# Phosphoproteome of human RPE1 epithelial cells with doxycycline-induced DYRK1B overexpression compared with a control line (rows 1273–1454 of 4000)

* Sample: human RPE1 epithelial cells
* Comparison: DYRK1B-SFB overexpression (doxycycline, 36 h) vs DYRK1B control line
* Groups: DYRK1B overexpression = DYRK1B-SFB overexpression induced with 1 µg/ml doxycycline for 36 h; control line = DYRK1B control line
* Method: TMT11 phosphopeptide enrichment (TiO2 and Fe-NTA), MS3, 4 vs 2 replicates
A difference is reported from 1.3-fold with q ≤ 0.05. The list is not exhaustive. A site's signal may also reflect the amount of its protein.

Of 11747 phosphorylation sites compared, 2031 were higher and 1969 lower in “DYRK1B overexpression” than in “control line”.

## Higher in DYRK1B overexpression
U1 small nuclear ribonucleoprotein 70 kDa (SNRNP70 S226) [P08621]: 1.9x, 4/4 agree, q=4e-05; Plakophilin-4 (PKP4 S290) [Q99569]: 1.9x, 4/4 agree, q=0.0005; Zinc finger CCCH domain-containing protein 7A (ZC3H7A S376) [Q8IWR0]: 1.9x, 4/4 agree, q=0.003; Phosphofurin acidic cluster sorting protein 1 (PACS1 S355) [Q6VY07]: 1.9x, 4/4 agree, q=0.004; Syntaxin-binding protein 5 (STXBP5 S1131) [Q5T5C0]: 1.9x, 4/4 agree, q=0.01; Histone deacetylase 7 (HDAC7 S181) [Q8WUI4]: 1.9x, 4/4 agree, q=3e-05; E3 ubiquitin-protein ligase PDZRN3 (PDZRN3 S848) [Q9UPQ7]: 1.9x, 4/4 agree, q=0.0001; Endophilin-A2 (SH3GL1 S288) [Q99961]: 1.9x, 4/4 agree, q=0.0009; Fibronectin type 3 and ankyrin repeat domains protein 1 (FANK1 S119) [Q8TC84]: 1.9x, 4/4 agree, q=0.002; UV excision repair protein RAD23 homolog B (RAD23B S160) [P54727]: 1.9x, 4/4 agree, q=7e-05; Long-chain-fatty-acid--CoA ligase 4 (ACSL4 S447) [O60488]: 1.9x, 4/4 agree, q=0.0002; Disco-interacting protein 2 homolog B (DIP2B S203) [Q9P265]: 1.9x, 4/4 agree, q=0.003; Striated muscle preferentially expressed protein kinase (SPEG S2130) [Q15772]: 1.9x, 4/4 agree, q=0.001; Neuroblast differentiation-associated protein AHNAK (AHNAK S819) [Q09666]: 1.9x, 4/4 agree, q=0.0006; Splicing factor 45 (RBM17 T71) [Q96I25]: 1.9x, 4/4 agree, q=0.002; Microtubule-associated protein 1A (MAP1A S612) [P78559]: 1.9x, 4/4 agree, q=0.0003; Striated muscle preferentially expressed protein kinase (SPEG S2410) [Q15772]: 1.9x, 4/4 agree, q=0.0001; A-kinase anchor protein 11 (AKAP11 S1103) [Q9UKA4]: 1.9x, 4/4 agree, q=0.004; LIM domain only protein 7 (LMO7 S926) [Q8WWI1]: 1.9x, 4/4 agree, q=0.0001; RING finger and CHY zinc finger domain-containing protein 1 (RCHY1 S257) [Q96PM5]: 1.9x, 4/4 agree, q=0.008; Plakophilin-4 (PKP4 S327) [Q99569]: 1.9x, 4/4 agree, q=8e-05.
Choline-phosphate cytidylyltransferase A (PCYT1A S331) [P49585]: 1.9x, 4/4 agree, q=0.0006; Triple functional domain protein (TRIO S1809) [O75962]: 1.9x, 4/4 agree, q=3e-05; ADP-ribosylation factor GTPase-activating protein 1 (ARFGAP1 T189) [Q8N6T3]: 1.9x, 4/4 agree, q=3e-05; Mitogen-activated protein kinase 3 (MAPK3 T202) [P27361]: 1.9x, 4/4 agree, q=0.03; Coiled-coil and C2 domain-containing protein 1B (CC2D1B S528) [Q5T0F9]: 1.9x, 4/4 agree, q=0.0001; Trinucleotide repeat-containing gene 18 protein (TNRC18 S263) [O15417]: 1.9x, 4/4 agree, q=0.0008; Zinc finger protein 609 (ZNF609 S358) [O15014]: 1.9x, 4/4 agree, q=4e-05; KRR1 small subunit processome component homolog (KRR1 S3) [Q13601]: 1.9x, 4/4 agree, q=2e-05; Treslin (TICRR S292) [Q7Z2Z1]: 1.9x, 4/4 agree, q=0.02; SH2/SH3 adapter protein NCK1 (NCK1 S85) [P16333]: 1.9x, 4/4 agree, q=0.002; BCL2/adenovirus E1B 19 kDa protein-interacting protein 3 (BNIP3 T72) [Q12983]: 1.9x, 4/4 agree, q=0.002; G-protein coupled receptor 176 (GPR176 S358) [Q14439]: 1.9x, 4/4 agree, q=0.01; Nectin-2 (NECTIN2 S520) [Q92692]: 1.9x, 4/4 agree, q=0.02; Microtubule-associated protein 1B (MAP1B S1254) [P46821]: 1.9x, 4/4 agree, q=0.0007; Mechanosensitive cation channel TMEM63B (TMEM63B S111) [Q5T3F8]: 1.9x, 4/4 agree, q=0.004; Katanin p60 ATPase-containing subunit A-like 1 (KATNAL1 S174) [Q9BW62]: 1.9x, 4/4 agree, q=0.0001; E3 ubiquitin-protein ligase NEDD4-like (NEDD4L S446) [Q96PU5]: 1.9x, 4/4 agree, q=0.0001; Catenin delta-1 (CTNND1 S47) [O60716]: 1.9x, 4/4 agree, q=6e-05; Zinc finger protein 586 (ZNF586 Y262) [Q9NXT0]: 1.9x, 4/4 agree, q=0.002; Proline-rich protein 5-like (PRR5L S29) [Q6MZQ0]: 1.9x, 4/4 agree, q=0.0004; TATA-binding protein-associated factor 2N (TAF15 S97) [Q92804]: 1.9x, 4/4 agree, q=0.01.
Double-stranded RNA-specific adenosine deaminase (ADAR T601) [P55265]: 1.9x, 4/4 agree, q=7e-05; Serine/threonine-protein phosphatase 2A 56 kDa regulatory subunit delta isoform (PPP2R5D T63) [Q14738]: 1.9x, 4/4 agree, q=0.0002; Transcriptional repressor protein YY1 (YY1 S118) [P25490]: 1.8x, 4/4 agree, q=3e-05; Centriole, cilia and spindle-associated protein (CCSAP S80) [Q6IQ19]: 1.8x, 4/4 agree, q=0.005; Intraflagellar transport protein 74 homolog (IFT74 S300) [Q96LB3]: 1.8x, 4/4 agree, q=0.0004; Solute carrier family 53 member 1 (XPR1 S668) [Q9UBH6]: 1.8x, 4/4 agree, q=0.004; RNA-binding protein 39 (RBM39 T330) [Q14498]: 1.8x, 4/4 agree, q=0.009; Ubiquitin conjugation factor E4 B (UBE4B S1265) [O95155]: 1.8x, 4/4 agree, q=3e-05; Liprin-beta-1 (PPFIBP1 S636) [Q86W92]: 1.8x, 4/4 agree, q=0.01; Putative RNA-binding protein 15B (RBM15B S650) [Q8NDT2]: 1.8x, 4/4 agree, q=0.007; Serine/threonine-protein kinase PLK2 (PLK2 T432) [Q9NYY3]: 1.8x, 4/4 agree, q=7e-05; Talin-1 (TLN1 S883) [Q9Y490]: 1.8x, 4/4 agree, q=0.01; DNA-binding protein RFX7 (RFX7 S1178) [Q2KHR2]: 1.8x, 4/4 agree, q=0.04; Proline-rich AKT1 substrate 1 (AKT1S1 S247) [Q96B36]: 1.8x, 4/4 agree, q=5e-05; Piezo-type mechanosensitive ion channel component 1 (PIEZO1 S1646) [Q92508]: 1.8x, 4/4 agree, q=0.0001; Zyxin (ZYX S259) [Q15942]: 1.8x, 4/4 agree, q=0.002; Protein transport protein Sec61 subunit beta (SEC61B S29) [P60468]: 1.8x, 4/4 agree, q=0.001; Guanine nucleotide-binding protein G(I)/G(S)/G(O) subunit gamma-12 (GNG12 S26) [Q9UBI6]: 1.8x, 4/4 agree, q=0.0002; NEDD8-conjugating enzyme UBE2F (UBE2F S26) [Q969M7]: 1.8x, 4/4 agree, q=0.004; Microtubule-associated protein 1A (MAP1A S1172) [P78559]: 1.8x, 4/4 agree, q=0.004; MARVEL domain-containing protein 2 (MARVELD2 S407) [Q8N4S9]: 1.8x, 4/4 agree, q=0.007.
Chromobox protein homolog 6 (CBX6 S301) [O95503]: 1.8x, 4/4 agree, q=0.01; Kinesin-like protein KIF13A (KIF13A S1529) [Q9H1H9]: 1.8x, 4/4 agree, q=0.0009; R3H domain-containing protein 1 (R3HDM1 T974) [Q15032]: 1.8x, 4/4 agree, q=0.0002; Splicing factor 3A subunit 2 (SF3A2 S13) [Q15428]: 1.8x, 4/4 agree, q=0.003; E3 ubiquitin-protein ligase RNF169 (RNF169 S339) [Q8NCN4]: 1.8x, 4/4 agree, q=0.0004; SEC23-interacting protein (SEC23IP S930) [Q9Y6Y8]: 1.8x, 4/4 agree, q=0.01; Leiomodin-1 (LMOD1 S555) [P29536]: 1.8x, 4/4 agree, q=0.0003; Bifunctional glutamate/proline--tRNA ligase (EPRS1 S882) [P07814]: 1.8x, 4/4 agree, q=0.001; Cytoskeleton-associated protein 4 (CKAP4 S461) [Q07065]: 1.8x, 4/4 agree, q=0.001; Leucine zipper protein 1 (LUZP1 S639) [Q86V48]: 1.8x, 4/4 agree, q=7e-05; Probable ATP-dependent RNA helicase DDX17 (DDX17 S672) [Q92841]: 1.8x, 4/4 agree, q=0.007; Sorting nexin-17 (SNX17 S409) [Q15036]: 1.8x, 4/4 agree, q=0.0001; Heat shock protein beta-1 (HSPB1 S86) [P04792]: 1.8x, 4/4 agree, q=0.006; Microtubule-associated protein 1B (MAP1B S1260) [P46821]: 1.8x, 4/4 agree, q=0.0001; Protein PRRC2A (PRRC2A S933) [P48634]: 1.8x, 4/4 agree, q=8e-05; Pleckstrin homology-like domain family B member 2 (PHLDB2 T471) [Q86SQ0]: 1.8x, 4/4 agree, q=0.0005; Plasma membrane calcium-transporting ATPase 4 (ATP2B4 S328) [P23634]: 1.8x, 4/4 agree, q=0.003; WD repeat and FYVE domain-containing protein 3 (WDFY3 S2278) [Q8IZQ1]: 1.8x, 4/4 agree, q=0.0005; FK506-binding protein 15 (FKBP15 S311) [Q5T1M5]: 1.8x, 4/4 agree, q=0.0006; RNA-binding protein 39 (RBM39 S334) [Q14498]: 1.8x, 4/4 agree, q=0.02; Inactive tyrosine-protein kinase PRAG1 (PRAG1 S696) [Q86YV5]: 1.8x, 4/4 agree, q=0.0003.
Myb/SANT-like DNA-binding domain-containing protein 2 (MSANTD2 S48) [Q6P1R3]: 1.8x, 4/4 agree, q=0.01; (E3-independent) E2 ubiquitin-conjugating enzyme (UBE2O S839) [Q9C0C9]: 1.8x, 4/4 agree, q=0.0006; Rho GTPase-activating protein 29 (ARHGAP29 S572) [Q52LW3]: 1.8x, 4/4 agree, q=0.0009; Vinculin (VCL S566) [P18206]: 1.8x, 4/4 agree, q=0.0003; Zinc finger transcription factor Trps1 (TRPS1 S892) [Q9UHF7]: 1.8x, 4/4 agree, q=0.0001; Tyrosine-protein phosphatase non-receptor type 21 (PTPN21 S658) [Q16825]: 1.8x, 4/4 agree, q=0.0007; Nuclear cap-binding protein subunit 3 (NCBP3 S530) [Q53F19]: 1.8x, 4/4 agree, q=0.0009.

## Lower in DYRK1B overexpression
Chromodomain-helicase-DNA-binding protein 1 (CHD1 S1673) [O14646]: 1.8x, 4/4 agree, q=0.01; Oxysterol-binding protein-related protein 3 (OSBPL3 T325) [Q9H4L5]: 1.8x, 4/4 agree, q=0.004; Serine/arginine-rich splicing factor 2 (SRSF2 S189 and/or S191) [Q01130]: 1.8x, 4/4 agree, q=0.05; Protein lin-54 homolog (LIN54 T280) [Q6MZP7]: 1.8x, 4/4 agree, q=0.001; B-cell CLL/lymphoma 9-like protein (BCL9L S1010) [Q86UU0]: 1.8x, 4/4 agree, q=0.02; Cytoskeleton-associated protein 4 (CKAP4 S17) [Q07065]: 1.8x, 4/4 agree, q=0.0007; KN motif and ankyrin repeat domain-containing protein 2 (KANK2 S323) [Q63ZY3]: 1.8x, 4/4 agree, q=4e-05; Coatomer subunit alpha (COPA S173) [P53621]: 1.8x, 4/4 agree, q=9e-05; Tyrosine-protein kinase BAZ1B (BAZ1B S330) [Q9UIG0]: 1.8x, 4/4 agree, q=4e-05.
Rho guanine nucleotide exchange factor 12 (ARHGEF12 S309) [Q9NZN5]: 1.8x, 4/4 agree, q=0.04; Nucleolar RNA helicase 2 (DDX21 S13) [Q9NR30]: 1.8x, 4/4 agree, q=1e-05; Ribosomal RNA processing protein 1 homolog B (RRP1B S736) [Q14684]: 1.8x, 4/4 agree, q=0.0002; Cdc42 effector protein 4 (CDC42EP4 S105) [Q9H3Q1]: 1.8x, 4/4 agree, q=0.006; Neuroblast differentiation-associated protein AHNAK (AHNAK S5031) [Q09666]: 1.8x, 4/4 agree, q=4e-05; Spectrin alpha chain, non-erythrocytic 1 (SPTAN1 S1550) [Q13813]: 1.8x, 4/4 agree, q=0.0007; Proliferation marker protein Ki-67 (MKI67 T1923) [P46013]: 1.8x, 4/4 agree, q=2e-05; Centrosomal protein of 170 kDa (CEP170 S1079) [Q5SW79]: 1.8x, 4/4 agree, q=0.0003; Retinoblastoma-like protein 1 (RBL1 T369) [P28749]: 1.8x, 4/4 agree, q=0.0002.
Dolichyl-diphosphooligosaccharide--protein glycosyltransferase subunit KCP2 (KRTCAP2 T124) [Q8N6L1]: 1.8x, 4/4 agree, q=0.03; Coiled-coil domain-containing protein 18 (CCDC18 S1355) [Q5T9S5]: 1.8x, 4/4 agree, q=0.002; RUN and FYVE domain-containing protein 1 (RUFY1 S618) [Q96T51]: 1.8x, 4/4 agree, q=0.0005; Epidermal growth factor receptor kinase substrate 8 (EPS8 S787) [Q12929]: 1.8x, 3/3 agree, q=0.05; BRCA1-associated RING domain protein 1 (BARD1 T299) [Q99728]: 1.8x, 4/4 agree, q=0.0001; Protein Wiz (WIZ S996) [O95785]: 1.8x, 4/4 agree, q=0.0005; Serine/arginine repetitive matrix protein 2 (SRRM2 S1727) [Q9UQ35]: 1.8x, 4/4 agree, q=0.0001; Serine/arginine repetitive matrix protein 2 (SRRM2 S1731) [Q9UQ35]: 1.8x, 4/4 agree, q=0.0001; Metastasis-associated protein MTA1 (MTA1 S522) [Q13330]: 1.8x, 4/4 agree, q=0.0008.
Deoxyuridine 5'-triphosphate nucleotidohydrolase, mitochondrial (DUT S248) [P33316]: 1.8x, 4/4 agree, q=0.0004; Probable ATP-dependent RNA helicase DDX52 (DDX52 S22) [Q9Y2R4]: 1.8x, 4/4 agree, q=0.0005; Zinc finger C3HC-type protein 1 (ZC3HC1 S335) [Q86WB0]: 1.8x, 4/4 agree, q=9e-05; Coiled-coil domain-containing protein 9B (CCDC9B S193) [Q6ZUT6]: 1.8x, 4/4 agree, q=0.0002; Solute carrier family 35 member G2 (SLC35G2 S409) [Q8TBE7]: 1.8x, 4/4 agree, q=8e-05; Protein CASC3 (CASC3 S126) [O15234]: 1.8x, 4/4 agree, q=4e-05; RNA polymerase II elongation factor ELL2 (ELL2 S503) [O00472]: 1.8x, 4/4 agree, q=0.0005; A-kinase anchor protein 12 (AKAP12 S294) [Q02952]: 1.8x, 4/4 agree, q=0.001; OCIA domain-containing protein 1 (OCIAD1 S122) [Q9NX40]: 1.8x, 4/4 agree, q=5e-05.
Rho GTPase-activating protein 27 (ARHGAP27 S466) [Q6ZUM4]: 1.8x, 4/4 agree, q=0.001; C-Jun-amino-terminal kinase-interacting protein 4 (SPAG9 T330) [O60271]: 1.8x, 4/4 agree, q=0.0005; Mitogen-activated protein kinase kinase kinase 20 (MAP3K20 S691) [Q9NYL2]: 1.8x, 4/4 agree, q=4e-05; Neuroepithelial cell-transforming gene 1 protein (NET1 S122) [Q7Z628]: 1.8x, 4/4 agree, q=0.03; Adenylate cyclase type 9 (ADCY9 S1257) [O60503]: 1.8x, 4/4 agree, q=0.0002; Receptor-type tyrosine-protein phosphatase U (PTPRU Y324 and/or Y342) [Q92729]: 1.8x, 4/4 agree, q=0.0001; Ubiquitin carboxyl-terminal hydrolase 54 (USP54 S1420) [Q70EL1]: 1.8x, 4/4 agree, q=0.001; LIM domain-containing protein ajuba (AJUBA S119) [Q96IF1]: 1.8x, 4/4 agree, q=0.0002; NSFL1 cofactor p47 (NSFL1C S140) [Q9UNZ2]: 1.8x, 4/4 agree, q=6e-05.
A-kinase anchor protein 12 (AKAP12 S290) [Q02952]: 1.8x, 4/4 agree, q=0.002; Inner centromere protein (INCENP S899) [Q9NQS7]: 1.8x, 4/4 agree, q=0.01; Leucine zipper protein 1 (LUZP1 S805) [Q86V48]: 1.8x, 4/4 agree, q=0.002; E3 SUMO-protein ligase RanBP2 (RANBP2 T1144) [P49792]: 1.8x, 4/4 agree, q=0.002; Zinc finger protein 148 (ZNF148 S783) [Q9UQR1]: 1.8x, 4/4 agree, q=0.0002; Protein chibby homolog 1 (CBY1 S9) [Q9Y3M2]: 1.8x, 4/4 agree, q=0.02; Retinoblastoma-like protein 2 (RBL2 S672) [Q08999]: 1.8x, 4/4 agree, q=0.003; Myeloid leukemia factor 1 (MLF1 S34) [P58340]: 1.8x, 4/4 agree, q=9e-05; CLIP-associating protein 1 (CLASP1 S579) [Q7Z460]: 1.8x, 4/4 agree, q=0.005.
Ribosomal protein S6 kinase delta-1 (RPS6KC1 S583) [Q96S38]: 1.8x, 4/4 agree, q=0.03; RNA-binding protein 6 (RBM6 S891) [P78332]: 1.8x, 4/4 agree, q=5e-05; MAX gene-associated protein (MGA S2921) [Q8IWI9]: 1.8x, 4/4 agree, q=0.001; Myosin light chain kinase, smooth muscle (MYLK S365) [Q15746]: 1.8x, 4/4 agree, q=0.001; AF4/FMR2 family member 4 (AFF4 S706) [Q9UHB7]: 1.8x, 2/2 agree, q=0.04; ATP-binding cassette sub-family F member 1 (ABCF1 S24) [Q8NE71]: 1.8x, 4/4 agree, q=0.009; Protein ELYS (AHCTF1 S1160) [Q8WYP5]: 1.8x, 4/4 agree, q=0.0001; Filamin-B (FLNB S2465) [O75369]: 1.8x, 4/4 agree, q=7e-05; Scavenger receptor class F member 2 (SCARF2 S698) [Q96GP6]: 1.8x, 4/4 agree, q=9e-05.
SNW domain-containing protein 1 (SNW1 S234) [Q13573]: 1.8x, 4/4 agree, q=0.0007; Proliferation marker protein Ki-67 (MKI67 S128) [P46013]: 1.8x, 4/4 agree, q=3e-05; SERPINE1 mRNA-binding protein 1 (SERBP1 S63) [Q8NC51]: 1.8x, 4/4 agree, q=0.0003; ATP-binding cassette sub-family F member 1 (ABCF1 S22) [Q8NE71]: 1.8x, 4/4 agree, q=0.0006; Histone-lysine N-methyltransferase, H3 lysine-79 specific (DOT1L S826) [Q8TEK3]: 1.8x, 4/4 agree, q=0.008; Forkhead box protein K2 (FOXK2 S170) [Q01167]: 1.8x, 4/4 agree, q=3e-05; Cytoplasmic dynein 1 light intermediate chain 1 (DYNC1LI1 S398) [Q9Y6G9]: 1.8x, 4/4 agree, q=0.0003; DNA polymerase delta subunit 3 (POLD3 S307) [Q15054]: 1.8x, 4/4 agree, q=0.0001; Rho GTPase-activating protein 11A (ARHGAP11A S285) [Q6P4F7]: 1.8x, 4/4 agree, q=0.0002.
Telomere-associated protein RIF1 (RIF1 S2196) [Q5UIP0]: 1.8x, 4/4 agree, q=2e-05; E3 ubiquitin-protein ligase RNF181 (RNF181 S13) [Q9P0P0]: 1.8x, 4/4 agree, q=0.0004; Pre-mRNA-splicing regulator WTAP (WTAP S288) [Q15007]: 1.8x, 4/4 agree, q=0.004; M-phase inducer phosphatase 3 (CDC25C S216) [P30307]: 1.8x, 4/4 agree, q=0.0003; p21-activated protein kinase-interacting protein 1 (PAK1IP1 S320) [Q9NWT1]: 1.8x, 4/4 agree, q=0.01; Anion exchange protein 2 (SLC4A2 S113) [P04920]: 1.8x, 4/4 agree, q=0.0003; Protein Mis18-alpha (MIS18A S40) [Q9NYP9]: 1.8x, 4/4 agree, q=0.001; Large ribosomal subunit protein P2 (RPLP2 S105) [P05387]: 1.8x, 4/4 agree, q=5e-05; Large ribosomal subunit protein P1 (RPLP1 S104) [P05386]: 1.8x, 4/4 agree, q=5e-05.
Ankyrin repeat domain-containing protein 17 (ANKRD17 S1609) [O75179]: 1.8x, 4/4 agree, q=0.003; ADP-ribosylation factor-like protein 6-interacting protein 4 (ARL6IP4 S55) [Q66PJ3]: 1.8x, 4/4 agree, q=6e-05; MAP7 domain-containing protein 1 (MAP7D1 T554) [Q3KQU3]: 1.8x, 4/4 agree, q=2e-05; 28S rRNA (cytosine(4447)-C(5))-methyltransferase (NOP2 S786) [P46087]: 1.8x, 4/4 agree, q=3e-05; PHD finger protein 20 (PHF20 S488) [Q9BVI0]: 1.8x, 4/4 agree, q=0.002; Lamina-associated polypeptide 2, isoforms beta/gamma (TMPO S306) [P42167]: 1.8x, 4/4 agree, q=0.006; Integrator complex assembly factor BRAT1 (BRAT1 T745) [Q6PJG6]: 1.8x, 4/4 agree, q=0.0003; Ral guanine nucleotide dissociation stimulator-like 2 (RGL2 S409) [O15211]: 1.8x, 4/4 agree, q=0.02; Zinc finger CCCH domain-containing protein 6 (ZC3H6 S190) [P61129]: 1.8x, 4/4 agree, q=0.0007.
Splicing factor 3B subunit 3 (SF3B3 T1200) [Q15393]: 1.8x, 4/4 agree, q=0.0001.